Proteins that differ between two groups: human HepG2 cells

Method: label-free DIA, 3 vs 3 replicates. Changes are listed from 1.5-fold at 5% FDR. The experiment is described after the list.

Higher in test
Plastin-2 (LCP1): 2.1-fold, q=0.01; Hexokinase HKDC1 (HKDC1): 1.7-fold, q=0.0008; Glutathione peroxidase 3 (GPX3): 1.7-fold, q=0.03; Thrombospondin-4 (THBS4): 1.7-fold, q=0.009; Insulin-like growth factor-binding protein 3 (IGFBP3): 1.6-fold, q=0.05; Homeobox protein MIXL1 (MIXL1): 1.6-fold, q=0.01; Matrix metalloproteinase-14 (MMP14): 1.6-fold, q=0.02; Nitric oxide synthase 3 (NOS3): 1.6-fold, q=0.01; UDP-glucuronosyltransferase 2B7 (UGT2B7): 1.5-fold, q=0.001; Inhibin beta E chain (INHBE): 1.5-fold, q=0.04.

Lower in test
ERO1-like protein beta (ERO1B): 2-fold, q=0.05; ATP-binding cassette sub-family C member 3 (ABCC3): 1.9-fold, q=0.0009; Glutathione peroxidase 1 (GPX1): 1.9-fold, q=0.002; Chondroadherin-like protein (CHADL): 1.8-fold, q=0.006; Interferon-stimulated gene 20 kDa protein (ISG20): 1.8-fold, q=0.002; Apolipoprotein L1 (APOL1): 1.7-fold, q=0.002; Glutathione peroxidase 2 (GPX2): 1.7-fold, q=0.0009; Inter-alpha-trypsin inhibitor heavy chain H5 (ITIH5): 1.6-fold, q=0.02; PDZ and LIM domain protein 4 (PDLIM4): 1.6-fold, q=0.03; PDZ and LIM domain protein 3 (PDLIM3): 1.6-fold, q=0.003; Selenoprotein F (SELENOF): 1.6-fold, q=0.01; Aldo-keto reductase family 1 member B10 (AKR1B10): 1.6-fold, q=0.001; Liver carboxylesterase 1 (CES1): 1.6-fold, q=0.0009; Reticulocalbin-1 (RCN1): 1.5-fold, q=0.02; Class A basic helix-loop-helix protein 15 (BHLHA15): 1.5-fold, q=0.03; Complexin-2 (CPLX2): 1.5-fold, q=0.0009; Nestin (NES): 1.5-fold, q=0.002.

The comparison: PRMT6 knockout vs wild type. PRMT6 is a type I protein arginine methyltransferase that places asymmetric dimethyl marks on arginines of histones and other proteins, notably histone H3 arginine 2, which affects transcription. PRMT6 was knocked out in HepG2 liver cancer cells that retain JMJD5, and whole-cell proteomes were compared with wild-type cells by label-free mass spectrometry.

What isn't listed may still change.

Few proteins shift and the changes are mostly below two-fold. Glutathione peroxidases 1 and 2 and selenoprotein F decrease while plasma-type glutathione peroxidase 3 increases, so several selenoproteins move in opposite directions.